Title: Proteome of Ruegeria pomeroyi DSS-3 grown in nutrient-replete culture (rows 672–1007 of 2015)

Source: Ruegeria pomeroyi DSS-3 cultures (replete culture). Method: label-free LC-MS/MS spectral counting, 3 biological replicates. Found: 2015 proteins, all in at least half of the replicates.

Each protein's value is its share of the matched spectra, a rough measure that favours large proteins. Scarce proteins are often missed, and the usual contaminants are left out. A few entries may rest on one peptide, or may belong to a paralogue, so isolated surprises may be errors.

672. AAV96207.1 (hypothetical protein SPO2968)  0.05%
673. proB (Glutamate 5-kinase)  0.05%
674. AAV95862.1 (SPFH domain/band 7 family protein)  0.05%
675. CAW81294.1 (unnamed protein product)  0.05%
676. AAV96017.1 (hypothetical protein SPO2776)  0.05%
677. rpsH (Small ribosomal subunit protein uS8)  0.05%
678. rplQ (Large ribosomal subunit protein bL17)  0.05%
679. AAV96222.1 (RNA pseudouridylate synthase family protein)  0.05%
680. pxpA (5-oxoprolinase subunit A)  0.05%
681. WP_011047867.1 (aminotransferase)  0.05%
682. AAV96523.1 (AMP-binding enzyme)  0.05%
683. AAV93680.1 (type I secretion target repeat protein)  0.05%
684. AAV94516.1 (hypothetical protein SPO1221)  0.05%
685. AAV96377.1 (hypothetical protein SPO3142)  0.05%
686. CBN67510.1 (unnamed protein product)  0.05%
687. WP_011242190.1 ((2Fe-2S)-binding protein)  0.05%
688. AAV97170.1 (Na(+)-translocating NADH-quinone reductase subunit C (plasmid))  0.05%
689. AAV96050.1 (amidohydrolase family protein)  0.048%
690. WP_011048750.1 (flavin reductase family protein)  0.048%
691. WP_011047290.1 (FCD domain-containing protein)  0.048%
692. nuoB (NADH-quinone oxidoreductase subunit B)  0.048%
693. tmk (Thymidylate kinase)  0.048%
694. WP_011241921.1 (glutamine--fructose-6-phosphate transaminase (isomerizing))  0.048%
695. WP_011047802.1 (porphobilinogen synthase)  0.048%
696. WP_011046754.1 (NADH:ubiquinone oxidoreductase subunit NDUFA12)  0.048%
697. SPOA0072 (UPF0262 protein SPOA0072)  0.048%
698. WP_011046759.1 (acetyl-CoA carboxylase biotin carboxyl carrier protein)  0.048%
699. rplN (Large ribosomal subunit protein uL14)  0.048%
700. AAV96068.1 (isoquinoline 1-oxidoreductase, beta subunit, putative)  0.048%
701. WP_011242112.1 (TRAP transporter substrate-binding protein)  0.048%
702. AAV95165.1 (hypothetical protein SPO1886)  0.048%
703. AAV95588.2 (hypothetical protein SPO2326)  0.048%
704. AAV94077.1 (enoyl-CoA hydratase/isomerase/3-hydroxyacyl-CoA dehydrogenase)  0.048%
705. pyrE (Orotate phosphoribosyltransferase)  0.048%
706. CBC62731.1 (unnamed protein product)  0.048%
707. WP_044029031.1 (30S ribosomal protein S12 methylthiotransferase RimO)  0.048%
708. AAV96926.1 (branched-chain amino acid ABC transporter, periplasmic branched-chain amino acid-binding protein)  0.048%
709. SPO1072 (Probable transcriptional regulatory protein SPO1072)  0.048%
710. WP_011048763.1 (insulinase family protein)  0.048%
711. murI (Glutamate racemase)  0.048%
712. AAV96104.1  0.046%
713. AAV96091.1 (DnaJ domain protein)  0.046%
714. WP_011242215.1 (peptidylprolyl isomerase)  0.046%
715. AAV96574.1 (hypothetical protein SPO3347)  0.046%
716. WP_011046100.1 (1-acyl-sn-glycerol-3-phosphate acyltransferase)  0.046%
717. AAV94511.1 (peptidase, M20/M25/M40 family)  0.046%
718. WP_011241791.1 (PhoH family protein)  0.046%
719. WP_011047514.1 (Zn-dependent hydrolase)  0.046%
720. WP_011046097.1 (zinc-ribbon domain-containing protein)  0.046%
721. AAV95468.1 (transcriptional regulator, LysR family)  0.046%
722. rpoZ (DNA-directed RNA polymerase subunit omega)  0.046%
723. AAV94959.1 (hypothetical protein SPO1674)  0.046%
724. WP_011046528.1 (ribulose-phosphate 3-epimerase)  0.046%
725. obg (GTPase Obg)  0.046%
726. AAV96386.2 (HAD-superfamily subfamily IIA hydrolase, TIGR01459)  0.046%
727. AAV94509.1 (oligopeptide ABC transporter, ATP-binding protein)  0.046%
728. AAV93991.1 (metallo-beta-lactamase family protein)  0.046%
729. hisH (Imidazole glycerol phosphate synthase subunit HisH)  0.046%
730. AAV96922.1 (benzoyl-CoA oxygenase, B subunit)  0.046%
731. WP_011048357.1 (replicative DNA helicase)  0.046%
732. AAV96893.1 (multicopper oxidase domain protein)  0.046%
733. AAV95966.1 (hypothetical protein SPO2721)  0.046%
734. WP_011048419.1 (SapC family protein)  0.046%
735. WP_011049423.1 (AMP nucleosidase)  0.046%
736. pth (Peptidyl-tRNA hydrolase)  0.046%
737. rplP (Large ribosomal subunit protein uL16)  0.046%
738. WP_011048657.1 (histidinol-phosphatase)  0.046%
739. pyrB (Aspartate carbamoyltransferase catalytic subunit)  0.046%
740. WP_011047374.1 (single-stranded DNA-binding protein)  0.046%
741. AAV94172.1 (hypothetical protein SPO0867)  0.046%
742. AAV96818.1 (sulfatase family protein)  0.046%
743. AAV95199.1 (mechanosensitive ion channel family protein)  0.044%
744. AAV95647.1 (oxidoreductase, molybdopterin-binding protein)  0.044%
745. WP_011049440.1 (type I methionyl aminopeptidase)  0.044%
746. WP_011048338.1 (DUF934 domain-containing protein)  0.044%
747. WP_011049005.1 (hypothetical protein)  0.044%
748. AAV97549.1 (acetolactate synthase large subunit (plasmid))  0.044%
749. WP_011242083.1 (AAA family ATPase)  0.044%
750. WP_011048333.1 (Lrp/AsnC family transcriptional regulator)  0.044%
751. WP_011046460.1 (response regulator transcription factor)  0.044%
752. WP_011046981.1 (protein-L-isoaspartate O-methyltransferase)  0.044%
753. AAV97176.1 (thiamine biosynthesis lipoprotein ApbE (plasmid))  0.044%
754. WP_011047668.1 (ABC transporter ATP-binding protein)  0.044%
755. AAV95264.1 (acetyltransferase, GNAT family)  0.044%
756. WP_011046796.1 (DNA cytosine methyltransferase)  0.044%
757. AAV97043.2 (S-formylglutathione hydrolase, putative)  0.044%
758. pdxJ (Pyridoxine 5'-phosphate synthase)  0.044%
759. WP_044027749.1 (ferrochelatase)  0.044%
760. WP_011049211.1 (Crp/Fnr family transcriptional regulator)  0.044%
761. WP_044027792.1 (organic hydroperoxide resistance protein)  0.044%
762. WP_011047787.1 (pseudouridine-5'-phosphate glycosidase)  0.044%
763. WP_011046439.1 (adenylate/guanylate cyclase domain-containing protein)  0.044%
764. AAV97079.1 (photosynthetic apparatus regulatory protein RegA)  0.044%
765. WP_011046128.1 (H-NS histone family protein)  0.044%
766. WP_011046402.1 (ABC transporter ATP-binding protein)  0.044%
767. AAV96323.1 (outer membrane protein OmpA)  0.044%
768. AAV95271.1 (hypothetical protein SPO1996)  0.044%
769. AAV94139.1 (formate dehydrogenase, alpha subunit)  0.044%
770. AAV95709.1 (organic solvent tolerance protein, putative)  0.043%
771. 5GXE (Chain B, Acrylyl-CoA reductase AcuI)  0.043%
772. WP_044027772.1 (bifunctional demethylmenaquinone methyltransferase/2-methoxy-6-polyprenyl-1,4-benzoquinol methylase UbiE)  0.043%
773. AAV95687.1 (TRAP dicarboxylate transporter, DctP subunit, putative)  0.043%
774. AAV94663.1 (transcriptional regulator, GntR family)  0.043%
775. hisF (Imidazole glycerol phosphate synthase subunit HisF)  0.043%
776. pstB (Phosphate import ATP-binding protein PstB)  0.043%
777. WP_011046095.1 (diaminopimelate decarboxylase)  0.043%
778. WP_011049543.1 (double-strand break repair protein AddB)  0.043%
779. glnD (Bifunctional uridylyltransferase/uridylyl-removing enzyme)  0.043%
780. AAV94720.1 (oxidoreductase, aldo/keto reductase family)  0.043%
781. AAV93560.1 (alpha-aminoadipic semialdehyde dehydrogenase)  0.043%
782. ddl (D-alanine--D-alanine ligase)  0.043%
783. AAV95055.2 (pyridine nucleotide-disulfide oxidoreductase family protein)  0.043%
784. AAV95335.1 (phospholipase, patatin-like family)  0.043%
785. WP_011048354.1 (hypothetical protein)  0.043%
786. rplR (Large ribosomal subunit protein uL18)  0.043%
787. WP_011047791.1 (3-hydroxybutyrate dehydrogenase)  0.043%
788. frr (Ribosome-recycling factor)  0.043%
789. WP_011049123.1 (SDR family oxidoreductase)  0.043%
790. WP_011046199.1 (L,D-transpeptidase)  0.043%
791. WP_011046467.1 (3-hydroxybutyryl-CoA dehydrogenase)  0.043%
792. WP_011047624.1 (ATP-binding protein)  0.043%
793. AAV95935.1 (hypothetical protein SPO2690)  0.043%
794. AAV95496.1 (peptidase, M23/M37 family)  0.043%
795. WP_011049196.1 (transcription termination/antitermination protein NusG)  0.043%
796. AAV96339.1 (MOSC domain protein)  0.043%
797. AAV96906.1 (hypothetical protein SPO3685)  0.043%
798. AAV97145.1 (OmpA family protein (plasmid))  0.043%
799. AAV95490.1 (hypothetical protein SPO2224)  0.043%
800. WP_030003180.1 (FAD-dependent oxidoreductase)  0.043%
801. infC (Translation initiation factor IF-3)  0.043%
802. AAV94369.1 (hypothetical protein SPO1069)  0.041%
803. rlmN (Dual-specificity RNA methyltransferase RlmN)  0.041%
804. WP_011046242.1 (ETC complex I subunit)  0.041%
805. AAV96407.1 (hypothetical protein SPO3172)  0.041%
806. WP_011047915.1 (urocanate hydratase)  0.041%
807. hfq (RNA-binding protein Hfq)  0.041%
808. WP_011046624.1 (aldehyde dehydrogenase)  0.041%
809. AAV94198.1 (phosphoribosylaminoimidazole carboxylase, catalytic subunit)  0.041%
810. WP_011048512.1 (acetylornithine deacetylase)  0.041%
811. WP_011049049.1 (zinc ABC transporter substrate-binding protein)  0.041%
812. WP_011049151.1 (ABC transporter ATP-binding protein)  0.041%
813. rplX (Large ribosomal subunit protein uL24)  0.041%
814. AHB86029.1 (hypothetical protein SPO2973a)  0.041%
815. WP_011047663.1 (beta-ketoacyl-[acyl-carrier-protein] synthase family protein)  0.041%
816. AAV94587.1 (aminotransferase, DegT/DnrJ/EryC1/StrS family)  0.041%
817. WP_011049308.1 (16S rRNA (uracil(1498)-N(3))-methyltransferase)  0.041%
818. WP_011048725.1 (bifunctional 4-hydroxy-2-oxoglutarate aldolase/2-dehydro-3-deoxy-phosphogluconate aldolase)  0.041%
819. gpt (Xanthine-guanine phosphoribosyltransferase)  0.041%
820. CBC42201.1 (unnamed protein product)  0.041%
821. WP_011046407.1 (DNA polymerase III subunit alpha)  0.041%
822. WP_011048295.1 (M48 family metalloprotease)  0.041%
823. WP_011048381.1 (SDR family NAD(P)-dependent oxidoreductase)  0.041%
824. AAV97133.1 (hypothetical protein SPO1234)  0.041%
825. AAV95195.1 (cyclopropane-fatty-acyl-phospholipid synthase)  0.039%
826. AAV94510.1 (hippurate hydrolase)  0.039%
827. AHB86010.1 (ABC transporter)  0.039%
828. WP_011046472.1 (cob(I)yrinic acid a,c-diamide adenosyltransferase)  0.039%
829. AAV97474.1 (hypothetical protein SPOA0342 (plasmid))  0.039%
830. AAV95434.1 (lipoprotein, putative)  0.039%
831. AAV94692.1 (tyrosinase domain protein)  0.039%
832. AAV97566.1 (pyridoxal-phosphate dependent enzyme (plasmid))  0.039%
833. AAV94261.1 (hypothetical protein SPO0956)  0.039%
834. rpsF (Small ribosomal subunit protein bS6)  0.039%
835. AAV93915.2 (carboxynorspermidine decarboxylase)  0.039%
836. ndk (Nucleoside diphosphate kinase)  0.039%
837. nrdR (Transcriptional repressor NrdR)  0.039%
838. fmt (Methionyl-tRNA formyltransferase)  0.039%
839. AAV93340.1 (heat-inducible transcription repressor HrcA)  0.039%
840. AAV96040.1 (molybdenum cofactor biosynthesis protein A)  0.039%
841. WP_011048486.1 (crotonase/enoyl-CoA hydratase family protein)  0.039%
842. AAV95366.1 (MmgE/PrpD family protein)  0.039%
843. AAV96764.1 (prephenate dehydratase)  0.039%
844. AAV96957.1 (antioxidant, AhpC/Tsa family)  0.039%
845. rplJ (Large ribosomal subunit protein uL10)  0.039%
846. AAV94918.1 (CBS domain protein)  0.039%
847. AAV94707.1 (transcriptional regulator, CarD family)  0.039%
848. WP_011049528.1 (EVE domain-containing protein)  0.039%
849. 4UPK (Chain A, PHOSPHONATE MONOESTER HYDROLASE)  0.039%
850. AAV94175.1 (transcriptional regulator, LysR family)  0.039%
851. WP_011046841.1 (acyl-CoA carboxylase subunit beta)  0.039%
852. AAV96242.1 (LysM/phospholipid-binding domain protein)  0.039%
853. AAV96568.1 (pyridoxal-phosphate dependent enzyme family protein)  0.039%
854. WP_011048335.1 (DUF2849 domain-containing protein)  0.039%
855. rsmH (Ribosomal RNA small subunit methyltransferase H)  0.039%
856. WP_011047883.1 (cobalamin-binding protein)  0.039%
857. AAV97029.1 (ABC transporter, permease protein)  0.039%
858. AAV93684.1 (purine nucleoside phosphorylase)  0.039%
859. AAV93381.1 (ABC transporter, periplasmic substrate-binding protein)  0.039%
860. WP_011045806.1 (sulfotransferase family 2 domain-containing protein)  0.039%
861. cobT (Nicotinate-nucleotide--dimethylbenzimidazole phosphoribosyltransferase)  0.037%
862. AAV95079.1 (iron-sulfur cluster-binding protein)  0.037%
863. AAV94930.1 (selenium-binding protein, putative)  0.037%
864. AAV94741.1 (TRAP dicarboxylate transporter, DctP subunit)  0.037%
865. rpmE (Large ribosomal subunit protein bL31)  0.037%
866. WP_011047254.1 (carbon monoxide dehydrogenase subunit G)  0.037%
867. AAV95168.1 (alcohol dehydrogenase, zinc-containing)  0.037%
868. AAV93873.1 (mechanosensitive ion channel family protein)  0.037%
869. AAV94752.1 (TRAP dicarboxylate transporter, DctP subunit, putative)  0.037%
870. WP_011047683.1 (phosphate signaling complex protein PhoU)  0.037%
871. AAV96877.1 (7-alpha-hydroxysteroid dehydrogenase, putative)  0.037%
872. WP_011048230.1 (glutamine-synthetase adenylyltransferase)  0.037%
873. AAV94140.1 (cyclase, putative)  0.037%
874. WP_011046024.1 (cob(I)yrinic acid a,c-diamide adenosyltransferase)  0.037%
875. AAV96847.1 (hypothetical protein SPO3623)  0.037%
876. WP_011049031.1 (invasion associated locus B family protein)  0.037%
877. WP_011241809.1 (fumarylacetoacetate hydrolase family protein)  0.037%
878. tdm (Trimethylamine-oxide aldolase)  0.037%
879. WP_011048909.1 (peptide deformylase)  0.037%
880. WP_011047077.1 (signal recognition particle-docking protein FtsY)  0.037%
881. WP_011048585.1 (thiamine pyrophosphate-binding protein)  0.037%
882. WP_044029023.1 (pyrroline-5-carboxylate reductase)  0.037%
883. AAV97047.2 (ATP-dependent RNA helicase, DEAD/DEAH box family)  0.037%
884. WP_011046491.1 (phenylacetate--CoA ligase)  0.037%
885. WP_011047588.1 (hypothetical protein)  0.037%
886. WP_044028459.1 (SPOR domain-containing protein)  0.037%
887. AAV95819.1 (TRAP transporter, DctM subunit, putative)  0.037%
888. panC (Pantothenate synthetase)  0.036%
889. AAV96570.2 (Cys/Met metabolism PLP-dependent enzyme family protein)  0.036%
890. ydiU (Protein nucleotidyltransferase YdiU)  0.036%
891. AAV93872.1 (UDP-glucose/GDP-mannose dehydrogenase family protein)  0.036%
892. AAV97395.1 (transcriptional regulator, GntR family (plasmid))  0.036%
893. AAV96393.1 (2-hydroxychromene-2-carboxylate isomerase)  0.036%
894. AAV96243.1 (ABC transporter, ATP binding/permease protein)  0.036%
895. WP_011046290.1 (MOSC domain-containing protein)  0.036%
896. WP_011048823.1 (hypothetical protein)  0.036%
897. AAV95749.2 (hypothetical protein SPO2499)  0.036%
898. WP_030003219.1 (hypothetical protein)  0.036%
899. WP_011049545.1 (thioredoxin)  0.036%
900. AAV96205.1 (hypothetical protein SPO2964)  0.036%
901. trmFO (Methylenetetrahydrofolate--tRNA-(uracil-5-)-methyltransferase TrmFO)  0.036%
902. WP_011046516.1 (FkbM family methyltransferase)  0.036%
903. AAV96599.1 (hypothetical protein SPO3372)  0.036%
904. WP_011047993.1 (GNAT family N-acetyltransferase)  0.036%
905. WP_011046061.1 (DUF6173 family protein)  0.036%
906. folE2 (GTP cyclohydrolase FolE2)  0.036%
907. AAV94470.2 (DNA helicase II, putative)  0.036%
908. aroB (3-dehydroquinate synthase)  0.036%
909. WP_011049418.1 (peptide-methionine (S)-S-oxide reductase MsrA)  0.036%
910. WP_011048819.1 (DUF484 family protein)  0.036%
911. WP_011047427.1 (30S ribosomal protein S9)  0.036%
912. AAV96151.1 (thioesterase family protein)  0.036%
913. AAV93704.1 (universal stress family protein)  0.036%
914. tatB (Sec-independent protein translocase protein TatB)  0.036%
915. AAV94452.1 (CoA-binding domain protein)  0.036%
916. WP_011048218.1 (RNA polymerase-binding protein DksA)  0.036%
917. aroC (Chorismate synthase)  0.036%
918. AAV93408.1 (PTS IIA-like nitrogen-regulatory protein PtsN)  0.036%
919. AAV93622.1 (lipoprotein, putative)  0.036%
920. WP_011048440.1 (DNA polymerase III subunit delta')  0.036%
921. AAV96201.1 (oxidoreductase, zinc-binding dehydrogenase family)  0.036%
922. AAV96727.1 (hypothetical protein SPO3502)  0.036%
923. AAV94220.1 (hypothetical protein SPO0915)  0.036%
924. AAV93406.1 (ErfK/YbiS/YcfS/YnhG family protein/Tat domain protein)  0.036%
925. WP_011048179.1 (nucleoside hydrolase)  0.036%
926. WP_011046978.1 (DUF2326 domain-containing protein)  0.034%
927. WP_011047602.1 (BolA family transcriptional regulator)  0.034%
928. AAV96252.1 (5,10-methylenetetrahydrofolate reductase)  0.034%
929. WP_011049214.1 (ABC transporter ATP-binding protein)  0.034%
930. rpsS (Small ribosomal subunit protein uS19)  0.034%
931. WP_011242214.1 (haloacid dehalogenase type II)  0.034%
932. AAV94259.1 (hypothetical protein SPO0954)  0.034%
933. WP_011047818.1 (CinA family protein)  0.034%
934. rpmB (Large ribosomal subunit protein bL28)  0.034%
935. AAV97130.1 (RNA-dependent DNA polymerase, putative)  0.034%
936. AAV96763.1 (cytochrome c552)  0.034%
937. AAV93982.1 (taurine ABC transporter, periplasmic taurine-binding protein)  0.034%
938. AAV96034.1 (isovaleryl-CoA dehydrogenase)  0.034%
939. WP_011046808.1 (transporter substrate-binding domain-containing protein)  0.034%
940. AAV96452.1 (peptide deformylase)  0.034%
941. AAV95890.1 (protease, S2 family)  0.034%
942. AAV93555.1 (hypothetical protein SPO0230)  0.034%
943. pdxH (Pyridoxine/pyridoxamine 5'-phosphate oxidase)  0.034%
944. hemE (Uroporphyrinogen decarboxylase)  0.034%
945. AAV96060.1 (NAD(P)+ transhydrogenase, beta subunit)  0.034%
946. WP_011046900.1 (hypothetical protein)  0.034%
947. rplV (Large ribosomal subunit protein uL22)  0.034%
948. AAV93584.1 (CaiB/BaiF family protein)  0.034%
949. AAV96051.1 (amidohydrolase family protein)  0.034%
950. WP_011049282.1 (DUF1244 domain-containing protein)  0.034%
951. cysS (Cysteine--tRNA ligase)  0.034%
952. AAV95200.1 (hypothetical protein SPO1923)  0.034%
953. rpmC (Large ribosomal subunit protein uL29)  0.034%
954. AAV96165.1 (hypothetical protein SPO2924)  0.034%
955. AAV94033.1 (hypothetical protein SPO0727)  0.034%
956. WP_011049378.1 (2,3-epoxybenzoyl-CoA dihydrolase)  0.034%
957. WP_011049250.1 (YbaB/EbfC family nucleoid-associated protein)  0.034%
958. AAV95759.1 (exodeoxyribonuclease III)  0.034%
959. AAV95743.1 (hypothetical protein SPO2491)  0.034%
960. AAV94659.1 (2-octaprenyl-6-methoxyphenol hydroxylase, putative)  0.034%
961. WP_011049544.1 (double-strand break repair helicase AddA)  0.034%
962. AAV94223.1 (3-oxoacyl-[acyl-carrier-protein] synthase III)  0.034%
963. lolD (Lipoprotein-releasing system ATP-binding protein LolD)  0.034%
964. WP_011241860.1 (carbon-nitrogen hydrolase family protein)  0.034%
965. WP_011048644.1 (rhodanese-like domain-containing protein)  0.034%
966. WP_011046113.1 (CoA ester lyase)  0.034%
967. rpmD (Large ribosomal subunit protein uL30)  0.034%
968. AAV95843.2 (hypothetical protein SPO2595)  0.032%
969. AAV94211.1 (putative protein TIGR00726)  0.032%
970. CBC35247.1 (unnamed protein product)  0.032%
971. WP_011048155.1 (ABC-F family ATP-binding cassette domain-containing protein)  0.032%
972. AAV96287.1 (oxidoreductase, short-chain dehydrogenase/reductase family)  0.032%
973. AAV94167.1 (xylose ABC transporter, permease protein)  0.032%
974. AAV94115.1 (6-aminohexanoate-dimer hydrolase, putative)  0.032%
975. WP_011047100.1 (dihydroneopterin aldolase)  0.032%
976. AAV94348.1 (hypothetical protein SPO1048)  0.032%
977. WP_011047969.1 (serine O-acetyltransferase)  0.032%
978. AAV93438.1 (ATP-dependent DNA helicase RecQ)  0.032%
979. AAV96700.1 (polyamine ABC transporter, permease protein)  0.032%
980. AAV97340.1 (transcriptional regulator, Crp/Fnr family (plasmid))  0.032%
981. WP_044028732.1 (phosphoserine phosphatase SerB)  0.032%
982. WP_011046598.1 (type I polyketide synthase)  0.032%
983. WP_011048586.1 (CoA transferase)  0.032%
984. WP_011047610.1 (cytochrome c maturation protein CcmE)  0.032%
985. AAV94674.2 (HIT family protein)  0.032%
986. AAV95034.1 (riboflavin biosynthesis protein RibD)  0.032%
987. AAV94240.1 (nitroreductase family protein)  0.032%
988. WP_030003242.1 (glutathione binding-like protein)  0.032%
989. trpD (Anthranilate phosphoribosyltransferase)  0.032%
990. tpiA (Triosephosphate isomerase)  0.032%
991. WP_011046058.1 (L-threonylcarbamoyladenylate synthase)  0.032%
992. AAV96728.1 (hypothetical protein SPO3503)  0.032%
993. AAV93407.1 (lipoprotein, putative)  0.032%
994. AAV97116.1 (nitrogen regulatory protein P-II)  0.032%
995. AAV96652.1 (DNA-binding response regulator)  0.032%
996. AAV95917.1 (ABC transporter, ATP-binding protein)  0.032%
997. AAV96223.1 (hypothetical protein SPO2985)  0.032%
998. AAV94603.1 (nitrile hydratase subunit alpha)  0.032%
999. efp (Elongation factor P)  0.032%
1000. WP_044028873.1 (phosphotransferase)  0.032%
1001. WP_011046265.1 (preprotein translocase subunit SecY)  0.032%
1002. infA (Translation initiation factor IF-1)  0.032%
1003. AAV95752.1 (beta-N-acetylhexosaminidase, putative)  0.032%
1004. AAV93832.1 (ATPase, AAA family)  0.032%
1005. WP_011049253.1 (NAD(P)H-dependent oxidoreductase)  0.032%
1006. AAV94125.1 (CAIB/BAIF family protein)  0.032%
1007. AAV97028.1 (hypothetical protein SPO3814)  0.032%